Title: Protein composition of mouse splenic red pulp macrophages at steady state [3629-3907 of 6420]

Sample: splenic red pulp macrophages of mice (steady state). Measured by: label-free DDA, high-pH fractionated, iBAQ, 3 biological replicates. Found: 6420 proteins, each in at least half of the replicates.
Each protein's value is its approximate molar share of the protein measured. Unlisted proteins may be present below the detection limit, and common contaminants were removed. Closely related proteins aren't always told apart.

Gene name	Name	Amount (ppm)	Seen in
Ptpra	Receptor-type tyrosine-protein phosphatase alpha	5.6	3/3
Kiaa2013	Uncharacterized protein KIAA2013	5.6	3/3
Klc4	Kinesin light chain 4	5.6	3/3
Mitd1	MIT domain-containing protein 1	5.6	3/3
Cnksr3	Connector enhancer of kinase suppressor of ras 3	5.6	3/3
Rab33b	Ras-related protein Rab-33B	5.6	3/3
Aamdc	Mth938 domain-containing protein	5.6	3/3
Timm29	Mitochondrial import inner membrane translocase subunit Tim29	5.6	3/3
Prmt5	Protein arginine N-methyltransferase 5	5.6	3/3
Ppm1b	Protein phosphatase 1B	5.6	3/3
Adam17	Disintegrin and metalloproteinase domain-containing protein 17	5.6	3/3
Serpina1b	Alpha-1-antitrypsin 1-2	5.6	3/3
Sympk	Symplekin	5.6	3/3
Ighv6-3	Immunoglobulin heavy variable 6-3	5.6	3/3
Tlr13	Toll-like receptor 13	5.6	3/3
Whr1	Winged helix repair factor 1	5.5	3/3
Gstm5	Glutathione S-transferase Mu 5	5.5	3/3
Ube2z	Ubiquitin-conjugating enzyme E2 Z	5.5	3/3
Ppil3	Peptidyl-prolyl cis-trans isomerase-like 3	5.5	3/3
Rabl3	Rab-like protein 3	5.5	3/3
Mtres1	Mitochondrial transcription rescue factor 1	5.5	3/3
Jmjd7	Bifunctional peptidase and (3S)-lysyl hydroxylase Jmjd7	5.5	3/3
Znf638	Zinc finger protein 638	5.5	3/3
Spin1	Spindlin-1	5.5	3/3
Nelfb	Negative elongation factor B	5.5	3/3
Parl	Presenilin-associated rhomboid-like protein, mitochondrial	5.5	3/3
Ppcs	Phosphopantothenate--cysteine ligase	5.5	3/3
Smarcd1	SWI/SNF-related matrix-associated actin-dependent regulator of chromatin subfamily D member 1	5.5	3/3
Tkfc	Triokinase/FMN cyclase	5.5	3/3
Krr1	KRR1 small subunit processome component homolog	5.5	3/3
Gnpat	Dihydroxyacetone phosphate acyltransferase	5.5	3/3
Tram2	Translocating chain-associated membrane protein 2	5.4	3/3
Ubxn6	UBX domain-containing protein 6	5.4	3/3
Golgb1	Golgin B1	5.4	3/3
Pgm2l1	Glucose 1,6-bisphosphate synthase	5.4	3/3
Yipf5	Protein YIPF5	5.4	3/3
Znf385a	Zinc finger protein 385A	5.4	3/3
Ppp4r2	Serine/threonine-protein phosphatase 4 regulatory subunit 2	5.4	3/3
Fyco1	FYVE and coiled-coil domain-containing protein 1	5.4	3/3
Phc2	Polyhomeotic-like protein 2	5.4	3/3
Pnpla8	Calcium-independent phospholipase A2-gamma	5.4	3/3
Gde1	Glycerophosphodiester phosphodiesterase 1	5.4	3/3
Tmcc1	Transmembrane and coiled-coil domains protein 1	5.4	3/3
Gbp6	Guanylate-binding protein 6	5.4	3/3
Taf10	Transcription initiation factor TFIID subunit 10	5.4	3/3
Rab38	Ras-related protein Rab-38	5.4	3/3
Ankrd46	Ankyrin repeat domain-containing protein 46	5.4	3/3
Tbl3	Transducin beta-like protein 3	5.4	3/3
Irf7	Interferon regulatory factor 7	5.4	3/3
Morc3	MORC family CW-type zinc finger protein 3	5.4	3/3
Armt1	Damage-control phosphatase ARMT1	5.4	3/3
Med28	Mediator of RNA polymerase II transcription subunit 28	5.3	3/3
Fah	Fumarylacetoacetase	5.3	3/3
Terf2ip	Telomeric repeat-binding factor 2-interacting protein 1	5.3	3/3
Lars2	Probable leucine--tRNA ligase, mitochondrial	5.3	3/3
Saraf	Store-operated calcium entry-associated regulatory factor	5.3	3/3
Shc1	SHC-transforming protein 1	5.3	3/3
Ipo4	Importin-4	5.3	3/3
Nhsl2	NHS-like protein 2	5.3	3/3
Supv3l1	ATP-dependent RNA helicase SUPV3L1, mitochondrial	5.3	3/3
Nisch	Nischarin	5.3	3/3
Ttc1	Tetratricopeptide repeat protein 1	5.3	3/3
Abcf3	ATP-binding cassette sub-family F member 3	5.3	3/3
Rbm15	RNA-binding protein 15	5.3	3/3
Bcl2l1	Bcl-2-like protein 1	5.3	3/3
Sp3	Transcription factor Sp3	5.3	3/3
Naprt	Nicotinate phosphoribosyltransferase	5.3	3/3
Tlr8	Toll-like receptor 8	5.3	3/3
Noc2l	Nucleolar complex protein 2 homolog	5.3	3/3
Ptges2	Prostaglandin E synthase 2	5.3	3/3
Slc12a9	Solute carrier family 12 member 9	5.3	3/3
Pik3cd	Phosphatidylinositol 4,5-bisphosphate 3-kinase catalytic subunit delta isoform	5.3	3/3
Ubp1	Upstream-binding protein 1	5.3	3/3
Asap1	Arf-GAP with SH3 domain, ANK repeat and PH domain-containing protein 1	5.3	3/3
Mlst8	Target of rapamycin complex subunit LST8	5.3	3/3
Kif3b	Kinesin-like protein KIF3B	5.3	3/3
Anks1a	Ankyrin repeat and SAM domain-containing protein 1A	5.3	3/3
Tfip11	Tuftelin-interacting protein 11	5.3	3/3
Ago2	Protein argonaute-2	5.3	3/3
Dnajc28	DnaJ homolog subfamily C member 28	5.2	3/3
Appl2	DCC-interacting protein 13-beta	5.2	3/3
Csnk1a1	Casein kinase I isoform alpha	5.2	3/3
Unc13d	Protein unc-13 homolog D	5.2	3/3
Cdk17	Cyclin-dependent kinase 17	5.2	3/3
Mrps15	Small ribosomal subunit protein uS15m	5.2	3/3
Iqsec1	IQ motif and SEC7 domain-containing protein 1	5.2	3/3
Cad	Multifunctional protein CAD	5.2	3/3
Nanp	N-acylneuraminate-9-phosphatase	5.2	3/3
Man1a1	Mannosyl-oligosaccharide 1,2-alpha-mannosidase IA	5.2	3/3
Rnf40	E3 ubiquitin-protein ligase BRE1B	5.2	3/3
Tab1	TGF-beta-activated kinase 1 and MAP3K7-binding protein 1	5.2	3/3
Leo1	RNA polymerase-associated protein LEO1	5.2	3/3
Zfp384	Zinc finger protein 384	5.2	3/3
Cd9	CD9 antigen	5.2	2/3
Mvb12a	Multivesicular body subunit 12A	5.2	3/3
Acsf3	Malonate--CoA ligase ACSF3, mitochondrial	5.2	3/3
Cars2	Probable cysteine--tRNA ligase, mitochondrial	5.2	3/3
Psmb5	Proteasome subunit beta type-5	5.2	3/3
Ddx27	Probable ATP-dependent RNA helicase DDX27	5.2	3/3
Myo1e	Unconventional myosin-Ie	5.2	3/3
Papss1	Bifunctional 3'-phosphoadenosine 5'-phosphosulfate synthase 1	5.2	3/3
Frmd8	FERM domain-containing protein 8	5.2	3/3
Suds3	Sin3 histone deacetylase corepressor complex component SDS3	5.2	3/3
Aatk	Serine/threonine-protein kinase LMTK1	5.2	3/3
Nav1	Neuron navigator 1	5.2	3/3
Pla2g7	Platelet-activating factor acetylhydrolase	5.2	3/3
Phf11	PHD finger protein 11	5.2	3/3
Mrrf	Ribosome-recycling factor, mitochondrial	5.2	3/3
Dnajc1	DnaJ homolog subfamily C member 1	5.2	3/3
Pilrb	Paired immunoglobulin-like type 2 receptor beta	5.2	3/3
Plekhf2	Pleckstrin homology domain-containing family F member 2	5.2	3/3
Bet1l	BET1-like protein	5.1	2/3
Lipe	Hormone-sensitive lipase	5.1	3/3
Upf3b	UPF3 regulator of nonsense transcripts homolog B (yeast)	5.1	3/3
Cops7b	COP9 signalosome complex subunit 7b	5.1	3/3
Sec24a	SEC24 homolog A, COPII coat complex component	5.1	3/3
Cln3	Battenin	5.1	3/3
Dtd2	D-aminoacyl-tRNA deacylase 2	5.1	3/3
Pdzd8	PDZ domain-containing protein 8	5.1	3/3
Baz1a	Bromodomain adjacent to zinc finger domain protein 1A	5.1	3/3
Plcl1	Inactive phospholipase C-like protein 1	5.1	3/3
Ctps1	CTP synthase 1	5.1	3/3
Cog7	Conserved oligomeric Golgi complex subunit 7	5.1	3/3
Ctso	Cathepsin O	5.1	3/3
Rptor	Regulatory-associated protein of mTOR	5.1	3/3
Itga1	Integrin alpha-1	5	3/3
Myo9b		5	3/3
Tefm	Transcription elongation factor, mitochondrial	5	3/3
Ints3	Integrator complex subunit 3	5	3/3
Gimap9	GTPase IMAP family member 9	5	3/3
Rbm10	RNA-binding protein 10	5	3/3
Ythdf2	YTH domain-containing family protein 2	5	3/3
Decr2	Peroxisomal 2,4-dienoyl-CoA reductase [(3E)-enoyl-CoA-producing]	5	3/3
Cant1	Soluble calcium-activated nucleotidase 1	5	3/3
Ctsf	Cathepsin F	5	3/3
Hdgfl2	Hepatoma-derived growth factor-related protein 2	5	3/3
Arb2a	Cotranscriptional regulator ARB2A	5	3/3
Tmem209	Transmembrane protein 209	5	3/3
Rpp30	Ribonuclease P protein subunit p30	5	3/3
Gba2	Non-lysosomal glucosylceramidase	5	3/3
Tbcd	Tubulin-specific chaperone D	5	3/3
Dnmt1	DNA (cytosine-5)-methyltransferase 1	5	3/3
Ehd3	EH domain-containing protein 3	5	3/3
Dok2	Docking protein 2	5	3/3
Synpo2	Synaptopodin-2	5	2/3
Cstf2	Cleavage stimulation factor subunit 2	5	3/3
Cux1	Protein CASP	4.9	3/3
Oplah	5-oxoprolinase	4.9	3/3
Plekho1	Pleckstrin homology domain-containing family O member 1	4.9	3/3
Zc3h18	Zinc finger CCCH domain-containing protein 18	4.9	3/3
Pold2	DNA polymerase delta subunit 2	4.9	3/3
Fcrla	Fc receptor-like A	4.9	3/3
Alg3	Dol-P-Man:Man(5)GlcNAc(2)-PP-Dol alpha-1,3-mannosyltransferase	4.9	3/3
Txlna	Alpha-taxilin	4.9	3/3
Sumf2	Inactive C-alpha-formylglycine-generating enzyme 2	4.9	3/3
Mmtag2	Multiple myeloma tumor-associated protein 2 homolog	4.9	3/3
Rrp7a	Ribosomal RNA-processing protein 7 homolog A	4.9	3/3
Grwd1	Glutamate-rich WD repeat-containing protein 1	4.9	3/3
Ppp4r1	Serine/threonine-protein phosphatase 4 regulatory subunit 1	4.9	3/3
Ctdp1	RNA polymerase II subunit A C-terminal domain phosphatase	4.9	3/3
Mrpl47	Large ribosomal subunit protein uL29m	4.9	3/3
Trappc9	Trafficking protein particle complex subunit 9	4.9	3/3
Rdh12	Retinol dehydrogenase 12	4.9	3/3
Wdr43	WD repeat-containing protein 43	4.9	3/3
Lsm14a	Protein LSM14 homolog A	4.9	3/3
Grsf1	G-rich sequence factor 1	4.9	3/3
Tmem41b	Transmembrane protein 41B	4.9	2/3
Acy1	Aminoacylase-1	4.9	3/3
Rps6ka5	Ribosomal protein S6 kinase alpha-5	4.9	3/3
Sdad1	Protein SDA1 homolog	4.9	3/3
Btd	Biotinidase	4.9	3/3
Pcif1	mRNA (2'-O-methyladenosine-N(6)-)-methyltransferase	4.9	3/3
Mtor	Serine/threonine-protein kinase mTOR	4.8	3/3
Bicd2	Protein bicaudal D homolog 2	4.8	3/3
Ppwd1	Peptidylprolyl isomerase domain and WD repeat-containing protein 1	4.8	3/3
Aqr	RNA helicase aquarius	4.8	3/3
Ube2g1	Ubiquitin-conjugating enzyme E2 G1	4.8	3/3
Aimp2	Aminoacyl tRNA synthase complex-interacting multifunctional protein 2	4.8	3/3
Tmtc3	Protein O-mannosyl-transferase TMTC3	4.8	3/3
Map2k6	Dual specificity mitogen-activated protein kinase kinase 6	4.8	3/3
Ints7	Integrator complex subunit 7	4.8	3/3
Vipas39	Spermatogenesis-defective protein 39 homolog	4.8	3/3
Ndufb11	NADH dehydrogenase [ubiquinone] 1 beta subcomplex subunit 11, mitochondrial	4.8	3/3
Snx14	Sorting nexin-14	4.8	3/3
Pitpnm1	Membrane-associated phosphatidylinositol transfer protein 1	4.8	3/3
Psen1	Presenilin-1	4.8	3/3
Copz2	Coatomer subunit zeta-2	4.8	3/3
Mier1	Mesoderm induction early response protein 1	4.8	3/3
Arl6ip6	ADP-ribosylation factor-like protein 6-interacting protein 6	4.8	3/3
Eif2s3y	Eukaryotic translation initiation factor 2 subunit 3, Y-linked	4.8	3/3
Abitram	Protein Abitram	4.8	3/3
Ctnna1	Catenin alpha-1	4.7	3/3
Brix1	Ribosome biogenesis protein BRX1 homolog	4.7	3/3
Coa7	Cytochrome c oxidase assembly factor 7	4.7	3/3
Mocs3	Adenylyltransferase and sulfurtransferase MOCS3	4.7	3/3
Ranbp9	Ran-binding protein 9	4.7	3/3
Vps37a	Vacuolar protein sorting-associated protein 37A	4.7	3/3
Erbin	Erbin	4.7	3/3
Mrpl3	Large ribosomal subunit protein uL3m	4.7	3/3
Ankhd1	Ankyrin repeat and KH domain containing 1	4.7	3/3
Col6a2	Collagen alpha-2(VI) chain	4.7	3/3
Apoa4	Apolipoprotein A-IV	4.7	3/3
Rnf31	E3 ubiquitin-protein ligase RNF31	4.7	3/3
Smcr8	Guanine nucleotide exchange protein SMCR8	4.7	3/3
Rnf114	E3 ubiquitin-protein ligase RNF114	4.7	3/3
Cyp4f3	Cytochrome P450 4F3	4.7	3/3
Carhsp1	Calcium-regulated heat stable protein 1	4.7	2/3
Rnf113a2	Ring finger protein 113A2	4.7	3/3
Apob	Apolipoprotein B-100	4.7	3/3
Mrpl23	Large ribosomal subunit protein uL23m	4.7	3/3
Aarsd1	Alanyl-tRNA editing protein Aarsd1	4.7	3/3
Xpnpep3	Xaa-Pro aminopeptidase 3	4.7	3/3
Tsc22d3	TSC22 domain family protein 3	4.7	3/3
Rilpl2	RILP-like protein 2	4.6	3/3
Mtmr3	Phosphatidylinositol-3,5-bisphosphate 3-phosphatase MTMR3	4.6	3/3
Inpp4a	Inositol polyphosphate-4-phosphatase type I A	4.6	3/3
Gopc	Golgi-associated PDZ and coiled-coil motif-containing protein	4.6	3/3
Mrpl15	Large ribosomal subunit protein uL15m	4.6	3/3
Htra1	Serine protease HTRA1	4.6	3/3
Elmo2	Engulfment and cell motility protein 2	4.6	3/3
Ighv10-1	Immunoglobulin heavy variable 10-1	4.6	2/3
Inppl1	Phosphatidylinositol 3,4,5-trisphosphate 5-phosphatase 2	4.6	3/3
Trip11	Thyroid hormone receptor interactor 11	4.6	3/3
Wdr26	WD repeat-containing protein 26	4.6	3/3
Nipbl	Nipped-B-like protein	4.6	3/3
Rdh13	Retinol dehydrogenase 13	4.6	3/3
Meaf6	Chromatin modification-related protein MEAF6	4.6	3/3
Golph3l	Golgi phosphoprotein 3-like	4.6	3/3
C9orf72	Guanine nucleotide exchange factor C9orf72 homolog	4.6	3/3
Tma16	Translation machinery-associated protein 16	4.6	3/3
Arl11	ADP-ribosylation factor-like protein 11	4.6	3/3
Arap2	Arf-GAP with Rho-GAP domain, ANK repeat and PH domain-containing protein 2	4.6	3/3
Spag9	C-Jun-amino-terminal kinase-interacting protein 4	4.6	3/3
Epsti1	Epithelial-stromal interaction protein 1	4.6	3/3
Fam20b	Glycosaminoglycan xylosylkinase	4.6	3/3
Tm2d2	TM2 domain-containing protein 2	4.6	2/3
Rbbp5	Retinoblastoma-binding protein 5	4.6	3/3
Ggps1	Geranylgeranyl pyrophosphate synthase	4.6	3/3
Aak1	AP2-associated protein kinase 1	4.6	3/3
Sdf4	45 kDa calcium-binding protein	4.6	3/3
Zfr	Zinc finger RNA-binding protein	4.6	3/3
Myef2	Myelin expression factor 2	4.6	3/3
Phax	Phosphorylated adapter RNA export protein	4.6	3/3
Ciao3	Cytosolic iron-sulfur assembly component 3	4.6	3/3
Dynlt3	Dynein light chain Tctex-type 3	4.6	2/3
Cttnbp2nl	CTTNBP2 N-terminal-like protein	4.5	3/3
Scaf11	SR-related CTD-associated factor 11	4.5	3/3
Gpr65	G-protein coupled receptor 65	4.5	3/3
Fyttd1	UAP56-interacting factor	4.5	3/3
Tlr2	Toll-like receptor 2	4.5	3/3
Dhx8	ATP-dependent RNA helicase DHX8	4.5	3/3
Elac2	Zinc phosphodiesterase ELAC protein 2	4.5	3/3
Larp1	La-related protein 1	4.5	3/3
Bop1	Ribosome biogenesis protein BOP1	4.5	3/3
Sipa1l1	Signal-induced proliferation-associated 1-like protein 1	4.5	3/3
Sncg	Gamma-synuclein	4.5	3/3
Ero1b	ERO1-like protein beta	4.5	3/3
Uros	Uroporphyrinogen-III synthase	4.5	3/3
Nod1	Nucleotide-binding oligomerization domain-containing protein 1	4.5	3/3
Mrpl16	Large ribosomal subunit protein uL16m	4.5	3/3
Itpr1	Inositol 1,4,5-trisphosphate-gated calcium channel ITPR1	4.5	3/3
Wdr3	WD repeat-containing protein 3	4.5	3/3
Gid8	Glucose-induced degradation protein 8 homolog	4.5	3/3
Arid1a	AT-rich interactive domain-containing protein 1A	4.5	3/3
Armcx3	Armadillo repeat-containing X-linked protein 3	4.5	3/3
Rgl1	Ral guanine nucleotide dissociation stimulator-like 1	4.5	3/3
Phyhd1	Phytanoyl-CoA dioxygenase domain-containing protein 1	4.5	3/3
Pbrm1	Protein polybromo-1	4.5	3/3
Trappc12	Trafficking protein particle complex subunit 12	4.5	3/3
Ddhd1	Phospholipase DDHD1	4.4	3/3
Q6PIU9	Uncharacterized protein FLJ45252 homolog	4.4	3/3
Trir	Telomerase RNA component interacting RNase	4.4	3/3
Dgat1	Diacylglycerol O-acyltransferase 1	4.4	3/3
Cdc16	Cell division cycle protein 16 homolog	4.4	3/3
Golga3	Golgin subfamily A member 3	4.4	3/3
Trem6l	CRKD-binding protein	4.4	3/3
Snx13	Sorting nexin-13	4.4	3/3
Clcn3	H(+)/Cl(-) exchange transporter 3	4.4	3/3
Usp24	Ubiquitin carboxyl-terminal hydrolase 24	4.4	3/3